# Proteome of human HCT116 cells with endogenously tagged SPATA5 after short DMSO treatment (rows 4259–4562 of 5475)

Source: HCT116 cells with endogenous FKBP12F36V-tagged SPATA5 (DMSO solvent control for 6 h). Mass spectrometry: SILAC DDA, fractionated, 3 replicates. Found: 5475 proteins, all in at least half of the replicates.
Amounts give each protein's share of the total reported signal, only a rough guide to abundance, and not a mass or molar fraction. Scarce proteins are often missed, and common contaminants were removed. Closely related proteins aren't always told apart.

| Gene | Abundance (ppm) |
| --- | --- |
| SMURF2 | 9.2 |
| TOM1L2 | 9.2 |
| SMAD4 | 9.2 |
| ALPG | 9.2 |
| URI1 | 9.2 |
| LRRC42 | 9.2 |
| KAT7 | 9.2 |
| BRI3BP | 9.2 |
| SLC39A10 | 9.2 |
| MAP7D3 | 9.2 |
| SIPA1L1 | 9.2 |
| YIPF4 | 9.1 |
| CHEK2 | 9.1 |
| IMPACT | 9.1 |
| EIF4EBP2 | 9.1 |
| RPS6KA4 | 9.1 |
| NBEAL2 | 9.1 |
| PHF10 | 9.1 |
| PPM1B | 9.1 |
| MIDEAS | 9.1 |
| PSTPIP2 | 9.1 |
| EEF2K | 9.1 |
| GTPBP8 | 9.1 |
| FRAS1 | 9.1 |
| TAOK3 | 9.1 |
| MTIF3 | 9 |
| ARID4B | 9 |
| C2CD2 | 9 |
| HMGN5 | 9 |
| MAP3K7 | 9 |
| ODR4 | 9 |
| WASH3P/WASH2P/WASH6P/… | 9 |
| DDHD1 | 9 |
| HID1 | 9 |
| NCDN | 9 |
| CCDC25 | 9 |
| AGO1 | 9 |
| GABPA | 8.9 |
| CAPN7 | 8.9 |
| CLN5 | 8.9 |
| STRIP1 | 8.9 |
| PDS5B | 8.9 |
| DHRS3 | 8.9 |
| GNPDA2 | 8.9 |
| HEATR5B | 8.9 |
| FADD | 8.9 |
| CARS | 8.9 |
| SAMD4B | 8.9 |
| NISCH | 8.9 |
| SEPHS2 | 8.9 |
| MRPL54 | 8.9 |
| MAP4K2 | 8.9 |
| MSLN | 8.9 |
| GTF2A2 | 8.9 |
| ENDOG | 8.9 |
| SCYL3 | 8.9 |
| MTFR1L | 8.9 |
| CD46 | 8.9 |
| CORO1A | 8.9 |
| AKAP17A | 8.8 |
| EIF1B | 8.8 |
| FHIP2A | 8.8 |
| WDFY3 | 8.8 |
| VANGL1 | 8.8 |
| NDUFA11 | 8.8 |
| MAPRE3 | 8.8 |
| SOX9 | 8.8 |
| ECT2 | 8.8 |
| KIFC1 | 8.8 |
| RNASEH2A | 8.8 |
| PEA15 | 8.8 |
| PTPRE | 8.8 |
| MYADM | 8.8 |
| DHX8 | 8.7 |
| ABHD6 | 8.7 |
| UXS1 | 8.7 |
| DGCR8 | 8.7 |
| GAS6 | 8.7 |
| RAB3A | 8.7 |
| DNAJB14 | 8.7 |
| ARHGAP27 | 8.7 |
| SCD5 | 8.7 |
| NFATC2IP | 8.7 |
| NUDT2 | 8.6 |
| TAF10 | 8.6 |
| FNBP4 | 8.6 |
| CTTNBP2NL | 8.6 |
| KAT2A | 8.6 |
| CCDC88C | 8.6 |
| MAP2K7 | 8.6 |
| CHMP6 | 8.6 |
| NFYB | 8.6 |
| ZBTB7A | 8.6 |
| TBC1D10A | 8.6 |
| ISOC2 | 8.6 |
| VPS25 | 8.5 |
| TSPAN14 | 8.5 |
| MICAL2 | 8.5 |
| HSD17B7 | 8.5 |
| PDZD11 | 8.5 |
| ZDHHC13 | 8.5 |
| TTF2 | 8.5 |
| LRRC20 | 8.5 |
| TMEM30A | 8.5 |
| INPP4A | 8.5 |
| LANCL2 | 8.4 |
| PSMG4 | 8.4 |
| NOTCH2 | 8.4 |
| BCAS3 | 8.4 |
| TAF1C | 8.4 |
| ERBB2 | 8.4 |
| LNPK | 8.4 |
| RTN1 | 8.4 |
| RXRB | 8.4 |
| PANX1 | 8.4 |
| PHACTR4 | 8.4 |
| LPCAT4 | 8.4 |
| RIPK2 | 8.4 |
| TEX264 | 8.3 |
| BAG4 | 8.3 |
| NR2C1 | 8.3 |
| TAX1BP1 | 8.3 |
| EYA3 | 8.3 |
| ZNF316 | 8.2 |
| CIP2A | 8.2 |
| RBM5 | 8.2 |
| SRR | 8.2 |
| PPP2R5C | 8.2 |
| TAF7 | 8.2 |
| FRMD8 | 8.2 |
| SMC6 | 8.2 |
| MPG | 8.2 |
| PEAK1 | 8.2 |
| SIAE | 8.2 |
| ZNFX1 | 8.2 |
| ACOT8 | 8.2 |
| GHDC | 8.2 |
| HTT | 8.2 |
| BRAP | 8.1 |
| DTNB | 8.1 |
| DNAJB4 | 8.1 |
| TTI2 | 8.1 |
| DENND4C | 8.1 |
| CHCHD4 | 8 |
| SEPTIN3 | 8 |
| MTCL2 | 8 |
| ORC1 | 8 |
| GPATCH1 | 8 |
| UBE2R2 | 8 |
| CEPT1 | 8 |
| ZYG11B | 8 |
| DNAJC16 | 8 |
| BCKDK | 8 |
| DENND10/DENND10P1 | 8 |
| SORBS3 | 8 |
| ALG5 | 8 |
| TFDP1 | 8 |
| SLC35A2 | 7.9 |
| TEX2 | 7.9 |
| SPAG7 | 7.9 |
| GAREM1 | 7.9 |
| CDC26 | 7.9 |
| ARRB1 | 7.9 |
| GRN | 7.9 |
| NCBP2AS2 | 7.9 |
| CDC42EP4 | 7.9 |
| C5orf24 | 7.9 |
| C1orf174 | 7.9 |
| AKT1S1 | 7.9 |
| SLC27A6 | 7.8 |
| GCNT1 | 7.8 |
| BORCS7 | 7.8 |
| PIP4P1 | 7.8 |
| ZHX3 | 7.8 |
| C1orf52 | 7.8 |
| SLC27A1 | 7.8 |
| KLF16 | 7.8 |
| NOTCH1 | 7.8 |
| MAX | 7.8 |
| FAM83B | 7.8 |
| XIAP | 7.8 |
| THEM4 | 7.7 |
| RAVER2 | 7.7 |
| RRAGC | 7.7 |
| CCDC50 | 7.7 |
| CLCN3 | 7.7 |
| SOS1 | 7.7 |
| TRIM26 | 7.7 |
| TP53I11 | 7.7 |
| FAM118B | 7.7 |
| INCENP | 7.7 |
| GRPEL2 | 7.7 |
| MAN1A2 | 7.7 |
| CEP350 | 7.7 |
| ELL | 7.7 |
| GINS2 | 7.7 |
| LRRC41 | 7.7 |
| CYB5R2 | 7.7 |
| COX19 | 7.6 |
| MAPK8 | 7.6 |
| NUDT1 | 7.6 |
| CEP85 | 7.6 |
| MTA3 | 7.6 |
| NUDT12 | 7.6 |
| APBB2 | 7.6 |
| TUBGCP4 | 7.5 |
| DDA1 | 7.5 |
| TWNK | 7.5 |
| ALKBH4 | 7.5 |
| SOWAHC | 7.5 |
| NDRG2 | 7.5 |
| NUF2 | 7.5 |
| CCNT2 | 7.5 |
| TMSB15B/TMSB15A | 7.5 |
| LMF2 | 7.5 |
| ETNK1 | 7.5 |
| GGCX | 7.5 |
| ZMIZ2 | 7.5 |
| ATG12 | 7.5 |
| TAF5 | 7.5 |
| XPO6 | 7.5 |
| KHDC4 | 7.5 |
| FAM210A | 7.4 |
| ROR2 | 7.4 |
| NUDT16L1 | 7.4 |
| GIT2 | 7.4 |
| EIF4E2 | 7.4 |
| STK4 | 7.4 |
| ZC3H7A | 7.4 |
| ADGRG1 | 7.4 |
| PIGT | 7.4 |
| CPNE2 | 7.4 |
| VPS35L | 7.4 |
| CASP8AP2 | 7.4 |
| TAB2 | 7.4 |
| XPA | 7.3 |
| AFF4 | 7.3 |
| DCTD | 7.3 |
| FIBP | 7.3 |
| TRAF6 | 7.3 |
| MIER1 | 7.3 |
| KIF1B | 7.3 |
| CDCA8 | 7.2 |
| PALS1 | 7.2 |
| PXDNL | 7.2 |
| PEX19 | 7.2 |
| IQGAP2 | 7.2 |
| ACP2 | 7.2 |
| MED19 | 7.2 |
| WDR48 | 7.2 |
| MAZ | 7.2 |
| TMEM70 | 7.2 |
| ARHGAP26 | 7.2 |
| TUBGCP3 | 7.2 |
| NCS1 | 7.2 |
| TAF12 | 7.2 |
| MADD | 7.2 |
| TMX4 | 7.2 |
| RBM7 | 7.1 |
| ESS2 | 7.1 |
| GUSB | 7.1 |
| MMACHC | 7.1 |
| CDC37L1 | 7.1 |
| AP3M2 | 7.1 |
| RAB11A | 7.1 |
| PLEKHO2 | 7.1 |
| HPCAL4 | 7.1 |
| EED | 7.1 |
| MTNAP1 | 7 |
| NSRP1 | 7 |
| EMC10 | 7 |
| SLC38A5 | 7 |
| SYNJ2 | 7 |
| ARMC9 | 7 |
| GMPR | 7 |
| TRIM23 | 7 |
| CDKAL1 | 7 |
| PHF2 | 7 |
| L3MBTL3 | 7 |
| MYO5B | 7 |
| TMEM161A | 6.9 |
| NAF1 | 6.9 |
| CKAP2 | 6.9 |
| TOR4A | 6.9 |
| ORMDL3 | 6.9 |
| NSD3 | 6.9 |
| PIGG | 6.9 |
| TRMT2A | 6.9 |
| MZT2A/MZT2B | 6.9 |
| TRIM56 | 6.9 |
| KANK2 | 6.9 |
| PLA2G4A | 6.9 |
| APTX | 6.9 |
| EI24 | 6.9 |
| FAM8A1 | 6.8 |
| PTDSS2 | 6.8 |
| CYP4F2 | 6.8 |
| POGLUT3 | 6.8 |
| SUOX | 6.8 |
| IBTK | 6.8 |
| ADAT3 | 6.8 |
| CLCN7 | 6.8 |
| WDR4 | 6.7 |
| THAP12 | 6.7 |